Arabidopsis thaliana At1g44835 (YbaK/aminoacyl-tRNA synthetase-associated domain-containing protein)

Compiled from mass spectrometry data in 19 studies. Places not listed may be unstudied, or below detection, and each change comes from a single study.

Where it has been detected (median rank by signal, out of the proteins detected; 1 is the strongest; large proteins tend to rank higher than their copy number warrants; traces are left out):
• whole plant: rank 2100 of 4600 (5 studies, 1200 to 2400)
• mature pollen: rank 1900 of 3700 (1 study)
• leaf: rank 2000 of 3600 (2 studies, 1600 to 2400)
• seedling: rank 2300 of 4500 (10 studies, middle half 1900 to 2600)
• seed: rank 3900 of 7800 (1 study)

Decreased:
• whole seedlings of Arabidopsis thaliana Col-0 grown 3 days in the dark | 72 h white light vs 0 h (etiolated) | 1.6× (n=3)
• Arabidopsis thaliana Col-0 plants | carbon starvation vs control with carbon | 4.1× (n=4)